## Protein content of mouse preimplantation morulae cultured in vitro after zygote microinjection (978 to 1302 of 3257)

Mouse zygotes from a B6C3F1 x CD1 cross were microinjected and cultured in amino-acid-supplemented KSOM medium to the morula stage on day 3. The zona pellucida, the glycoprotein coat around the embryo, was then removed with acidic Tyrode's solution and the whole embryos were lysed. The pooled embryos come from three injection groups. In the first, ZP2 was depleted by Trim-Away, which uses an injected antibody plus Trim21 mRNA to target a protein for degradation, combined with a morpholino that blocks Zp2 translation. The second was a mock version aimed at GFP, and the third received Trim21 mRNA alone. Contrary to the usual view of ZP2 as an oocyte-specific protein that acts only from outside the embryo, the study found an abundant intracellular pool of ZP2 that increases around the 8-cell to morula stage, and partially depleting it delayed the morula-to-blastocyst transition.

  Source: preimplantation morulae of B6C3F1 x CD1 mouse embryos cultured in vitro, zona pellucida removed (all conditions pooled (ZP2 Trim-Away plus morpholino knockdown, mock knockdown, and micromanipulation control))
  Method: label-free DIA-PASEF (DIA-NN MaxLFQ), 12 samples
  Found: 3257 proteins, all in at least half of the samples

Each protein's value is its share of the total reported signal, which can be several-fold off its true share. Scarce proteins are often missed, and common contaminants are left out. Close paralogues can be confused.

gene_name	accession	share (%)	found_in
Galk1	Q9R0N0	0.014	12/12
Hibch	Q8QZS1	0.014	11/12
Tomm70	Q9CZW5	0.014	12/12
Nadk2	Q8C5H8	0.014	12/12
Rmdn3	Q3UJU9	0.014	12/12
Wdr45	Q91VM3	0.014	10/12
Rtcb	Q99LF4	0.014	12/12
Ddx3x	Q62167	0.014	12/12
Pcbd2	A0A0R4J1R7	0.014	12/12
Lamtor2	Q9JHS3	0.014	12/12
Pcca	Q91ZA3	0.014	12/12
Serbp1	Q9CY58	0.014	12/12
Crk	Q64010	0.014	12/12
Rps4x	P62702	0.014	12/12
Ivd	Q9JHI5	0.014	12/12
Pgam5	Q8BX10	0.014	12/12
Gpr161	B2RPY5	0.014	8/12
Pnp	P23492	0.014	12/12
Dtx2	Q8R3P2	0.014	12/12
Mgat4a	Q812G0	0.014	11/12
Akr1b8	P45377	0.014	12/12
Vcl	Q64727	0.014	12/12
Magea13	Q99PA7	0.014	12/12
Mier3	Q3UHF3	0.014	12/12
Rhot1	Q8BG51	0.014	12/12
Rwdd1	Q9CQK7	0.014	12/12
Ppp2ca	P63330	0.014	12/12
Psme3	P61290	0.014	12/12
Me2	Q99KE1	0.014	12/12
RTRAF	Q9CQE8	0.014	12/12
Rpl23a	P62751	0.014	12/12
Copa	Q8CIE6	0.013	12/12
Pramel25	A2A8N2	0.013	12/12
Pak1	G5E884	0.013	12/12
Hnrnph2	P70333	0.013	11/12
Tsfm	Q9CZR8	0.013	12/12
Snx12	O70493	0.013	12/12
Xpo1	Q6P5F9	0.013	12/12
Cops7b	Q8BV13	0.013	12/12
Gk	Q64516	0.013	12/12
Dync1li1	Q8R1Q8	0.013	12/12
Pfdn4	E9Q6U4	0.013	12/12
Clybl	Q8R4N0	0.013	12/12
Ccdc43	Q9CR29	0.013	12/12
Rtn4	Q99P72	0.013	12/12
Eif2b5	Q8CHW4	0.013	12/12
Plbd1	Q8VCI0	0.013	12/12
Pik3r1	P26450	0.013	12/12
Tfrc	Q62351	0.013	12/12
Pgs1	Q8BHF7	0.013	12/12
Sf3a2	G3UVU2	0.013	12/12
Trappc3	O55013	0.013	12/12
Selenos	Q9BCZ4	0.013	12/12
Osbp	Q3B7Z2	0.013	12/12
Gnpat	P98192	0.013	11/12
Ethe1	Q9DCM0	0.013	12/12
Psmd3	P14685	0.013	12/12
Hook1	Q8BIL5	0.013	12/12
Map4	P27546	0.013	12/12
Snx9	Q91VH2	0.013	12/12
Rpl18	P35980	0.013	12/12
Srp9	P49962	0.013	12/12
Entpd1	P55772	0.013	12/12
Sirt5	Q8K2C6	0.013	12/12
Smap1	Q91VZ6	0.013	10/12
Fsd1	Q7TPM6	0.013	12/12
Hscb	Q8K3A0	0.013	12/12
Ktn1	A0A087WNW3	0.013	12/12
Rabggta	Q9JHK4	0.013	12/12
Prkcsh	O08795	0.013	12/12
Daglb	Q91WC9	0.013	12/12
Dnm1l	Q8K1M6	0.013	12/12
Dynlrb1	P62627	0.013	12/12
Ndufb10	Q9DCS9	0.013	12/12
Mta3	Q924K8	0.013	12/12
Rhot2	Q8JZN7	0.013	12/12
Stx7	O70439	0.013	12/12
Prkar1a	Q9DBC7	0.013	12/12
Tpm4	Q6IRU2	0.013	12/12
Vamp7	P70280	0.013	12/12
Npc2	Q9Z0J0	0.013	12/12
Napa	Q9DB05	0.013	12/12
Ranbp9	P69566	0.013	11/12
Twf1	Q91YR1	0.013	12/12
Scfd1	Q8BRF7	0.013	12/12
Fdps	Q920E5	0.013	12/12
Rab8a	P55258	0.013	10/12
Idh3b	Q91VA7	0.013	12/12
Ssrp1	Q08943	0.013	12/12
Spr	Q64105	0.013	12/12
Rexo2	Q9D8S4	0.013	12/12
Ptrhd1	D3Z4S3	0.013	12/12
Echdc3	Q9D7J9	0.013	12/12
Dnajc9	Q91WN1	0.012	12/12
Txndc9	Q9CQ79	0.012	12/12
Ccdc117	Q6PB51	0.012	12/12
Cstf2	Q8BIQ5	0.012	12/12
Rraga	Q80X95	0.012	12/12
Gorasp2	Q99JX3	0.012	12/12
Astl	Q6HA09	0.012	12/12
Tfg	Q9Z1A1	0.012	12/12
Nub1	P54729	0.012	12/12
Tacc2	E9Q8T1	0.012	12/12
Rps9	Q6ZWN5	0.012	12/12
Arfip1	G5E8V9	0.012	12/12
Vnn1	Q9Z0K8	0.012	12/12
Lztfl1	Q9JHQ5	0.012	12/12
Arl2	Q9D0J4	0.012	12/12
Tyms	P07607	0.012	12/12
Sdha	Q8K2B3	0.012	12/12
Micu1	Q8VCX5	0.012	12/12
Ndufb4	Q9CQC7	0.012	12/12
Dab2	P98078	0.012	12/12
Ctsa	P16675	0.012	10/12
Eif4a3	Q91VC3	0.012	12/12
Supt16h	Q920B9	0.012	12/12
Pik3r4	Q8VD65	0.012	12/12
Cdc34	Q8CFI2	0.012	12/12
Rpl27a	P14115	0.012	12/12
Dnajb4	Q9D832	0.012	12/12
Prmt5	Q8CIG8	0.012	12/12
Tes	P47226	0.012	12/12
Acaa1a	Q921H8	0.012	12/12
Arpc5l	Q9D898	0.012	12/12
Ptbp1	P17225	0.012	12/12
Clpb	Q60649	0.012	12/12
Dnaja4	Q9JMC3	0.012	12/12
Fbxw14	Q8C2Y5	0.012	12/12
Rab5c	P35278	0.012	12/12
Skic8	Q9ERF3	0.012	12/12
Ythdf2	Q91YT7	0.012	12/12
Pithd1	Q8BWR2	0.012	12/12
Vamp8	O70404	0.012	12/12
Septin2	P42208	0.012	12/12
Rfpl4a	Q8VH31	0.012	12/12
Acy1	Q99JW2	0.012	12/12
Usp7	Q6A4J8	0.012	12/12
Plec	Q9QXS1	0.012	12/12
Capn1	O35350	0.012	12/12
Pitpna	P53810	0.012	12/12
Pc	Q05920	0.012	12/12
Gbe1	Q9D6Y9	0.012	12/12
Becn1	O88597	0.012	12/12
Cul4b	A2A432	0.012	12/12
Lyplal1	Q3UFF7	0.012	12/12
Fabp3	P11404	0.012	11/12
Cap1	P40124	0.012	12/12
Rab9a	Q9R0M6	0.012	12/12
Tra2b	P62996	0.012	12/12
Sh3bgrl2	Q8BG73	0.012	12/12
Ide	Q8CGB9	0.012	12/12
Uqcc2	Q9CQY6	0.012	12/12
Igf2bp1	O88477	0.012	12/12
Csnk2b	P67871	0.012	12/12
Vapb	Q9QY76	0.012	12/12
Fdx2	Q9CPW2	0.012	12/12
Polr2h	Q923G2	0.012	12/12
Nlrp9a	Q66X03	0.012	12/12
Mapk3	Q63844	0.012	11/12
Grhpr	Q91Z53	0.012	12/12
Fam241b	D3Z2E9	0.012	10/12
Usp9x	P70398	0.012	12/12
Polr2c	P97760	0.011	12/12
Phf5a	P83870	0.011	12/12
Rps25	P62852	0.011	12/12
Rpl7a	P12970	0.011	12/12
Cluh	A0A0R4J140	0.011	12/12
Lgalsl	Q8VED9	0.011	12/12
Chmp4b	Q9D8B3	0.011	12/12
Sf3a3	Q9D554	0.011	12/12
Samhd1	Q60710	0.011	12/12
Pin4	Q9CWW6	0.011	12/12
Rbbp4	Q60972	0.011	12/12
Pls3	Q99K51	0.011	12/12
Polr2e	Q80UW8	0.011	12/12
Anp32e	P97822	0.011	12/12
Cnot7	Q60809	0.011	10/12
Dhx9	O70133	0.011	12/12
Atp1b3	P97370	0.011	12/12
Copg2	Q9QXK3	0.011	12/12
Bag5	Q8CI32	0.011	10/12
Ap1m1	P35585	0.011	12/12
Ak6	Q8VCP8	0.011	12/12
Dnajc8	Q6NZB0	0.011	12/12
Rab18	P35293	0.011	12/12
Tmod3	Q9JHJ0	0.011	12/12
Tm9sf3	Q9ET30	0.011	12/12
Prep	Q9QUR6	0.011	12/12
Mindy3	Q9CV28	0.011	12/12
Wdr74	Q8VCG3	0.011	11/12
Rpia	P47968	0.011	12/12
Pabpn1	Q8CCS6	0.011	12/12
Cul5	Q9D5V5	0.011	12/12
Impa1	O55023	0.011	12/12
Stub1	Q9WUD1	0.011	12/12
Ybx1	P62960	0.011	12/12
Myef2	Q8C854	0.011	12/12
Acads	Q07417	0.011	12/12
Timm50	Q9D880	0.011	12/12
Pramel29	A2A958	0.011	12/12
Suclg1	Q9WUM5	0.011	12/12
Nudt7	Q99P30	0.011	12/12
Uqcrh	P99028	0.011	12/12
F11r	O88792	0.011	12/12
Ppp4c	P97470	0.011	12/12
Ola1	Q9CZ30	0.011	12/12
Tcl1a	P56280	0.011	8/12
Atp2a2	O55143	0.011	12/12
Ubqln2	Q9QZM0	0.011	12/12
Aifm1	Q9Z0X1	0.011	12/12
Coro1b	Q9WUM3	0.011	12/12
Mtres1	Q9CQF4	0.011	12/12
Rbpms2	Q8VC52	0.011	12/12
Marcksl1	P28667	0.011	12/12
Dnajb1	Q9QYJ3	0.011	12/12
Atp6v1h	Q8BVE3	0.011	12/12
Vta1	Q9CR26	0.011	12/12
Ncbp2	Q9CQ49	0.011	12/12
Uck2	Q99PM9	0.011	12/12
Rfk	Q8CFV9	0.011	11/12
Msn	P26041	0.011	11/12
Vim	P20152	0.011	12/12
Ttc5	Q99LG4	0.011	12/12
Tars1	Q9D0R2	0.011	12/12
G3bp2	P97379	0.011	12/12
Rangap1	P46061	0.011	12/12
Bin2	S4R270	0.011	12/12
Pgm2l1	Q8CAA7	0.011	12/12
Adpgk	Q8VDL4	0.011	12/12
Ldha	P06151	0.011	11/12
Atg7	Q9D906	0.011	12/12
Mycbp	Q9EQS3	0.011	12/12
Cnbp	P53996	0.011	12/12
Dnajb11	Q99KV1	0.01	12/12
Hdlbp	Q8VDJ3	0.01	12/12
Rars1	Q9D0I9	0.01	12/12
Hadh	Q61425	0.01	12/12
Cox7a2l	Q61387	0.01	12/12
Uqcrc2	Q9DB77	0.01	12/12
Tm9sf4	Q8BH24	0.01	12/12
Ndufa10	Q99LC3	0.01	12/12
Ppp6c	Q9CQR6	0.01	12/12
Stam2	O88811	0.01	12/12
Gltp	Q9JL62	0.01	12/12
Iars1	Q8BU30	0.01	12/12
Ptpa	P58389	0.01	12/12
Pafah1b2	Q61206	0.01	12/12
Supt5h	O55201	0.01	12/12
Nagk	Q9QZ08	0.01	12/12
Ndufb9	Q9CQJ8	0.01	12/12
Idh3g	P70404	0.01	12/12
Akap1	O08715	0.01	12/12
Tiprl	Q8BH58	0.01	12/12
Sec22b	O08547	0.01	12/12
Yrdc	Q3U5F4	0.01	12/12
Uqcrq	Q9CQ69	0.01	12/12
Sec61a1	P61620	0.01	12/12
Ufd1	P70362	0.01	12/12
Sec31a	Q3UPL0	0.01	12/12
Aars1	Q8BGQ7	0.01	12/12
Dcp1a	Q91YD3	0.01	12/12
Pcbp2	Q61990	0.01	12/12
Pole3	Q9JKP7	0.01	11/12
Rbm14	Q8C2Q3	0.01	12/12
Crabp2	P22935	0.01	11/12
Mis18a	Q9CZJ6	0.01	11/12
Rae1	Q8C570	0.01	12/12
Tmpo	Q61033	0.01	12/12
Larp4	Q8BWW4	0.01	12/12
Stag2	O35638	0.01	12/12
Cwc15	Q9JHS9	0.01	12/12
Ccs	Q9WU84	0.01	12/12
H2ac20/Hist2h2aa1	Q64523	0.01	6/12
Pitpnb	P53811	0.01	12/12
Cul2	Q9D4H8	0.01	12/12
Acad10	Q8K370	0.01	12/12
Oas1d	Q8VI95	0.01	12/12
Rnf220	Q6PDX6	0.01	11/12
Pdxp	P60487	0.01	12/12
Rnmt	Q9D0L8	0.01	12/12
Tjp1	P39447	0.01	12/12
Eps15	P42567	0.01	12/12
Myh9	Q8VDD5	0.0099	12/12
Uchl5	Q9WUP7	0.0099	12/12
Dars1	Q922B2	0.0099	12/12
Bckdha	P50136	0.0099	10/12
Nfu1	Q9QZ23	0.0099	11/12
Gpx4	O70325	0.0099	12/12
Gabpa	Q00422	0.0099	12/12
Tbl3	Q8C4J7	0.0098	12/12
Fam50a	Q9WV03	0.0098	12/12
Cyb5r3	Q9DCN2	0.0098	12/12
Xpnpep1	Q6P1B1	0.0098	12/12
Hnrnpll	Q921F4	0.0098	10/12
Ube2s	Q921J4	0.0098	12/12
Psmd1	Q3TXS7	0.0098	12/12
Eps15l1	Q60902	0.0097	12/12
Crkl	P47941	0.0097	12/12
Golgb1	E9PVZ8	0.0097	12/12
Rps2	P25444	0.0097	12/12
Lmnb2	P21619	0.0097	12/12
Sf3b1	Q99NB9	0.0097	12/12
Nae1	Q8VBW6	0.0097	12/12
Nufip2	Q5F2E7	0.0097	12/12
Dtymk	P97930	0.0096	12/12
Uba2	Q9Z1F9	0.0096	12/12
Mtx2	O88441	0.0096	11/12
Clint1	Q5SUH6	0.0096	12/12
Eftud2	O08810	0.0096	12/12
Ppat	Q8CIH9	0.0096	12/12
Rpl5	P47962	0.0095	12/12
Ncstn	P57716	0.0095	12/12
Dr1	Q91WV0	0.0095	12/12
Tsn	Q62348	0.0095	12/12
Anapc7	Q9WVM3	0.0095	10/12
Ecpas	Q6PDI5	0.0095	12/12
Rhpn2	Q8BWR8	0.0094	11/12
Pmm2	Q9Z2M7	0.0094	12/12
Snrpa1	P57784	0.0094	12/12
Sqstm1	Q64337	0.0094	12/12
Rpn2	Q9DBG6	0.0094	12/12
Srrm2	Q8BTI8	0.0094	12/12
Adprs	Q8CG72	0.0093	12/12
Gale	Q8R059	0.0093	12/12
G3bp1	P97855	0.0093	12/12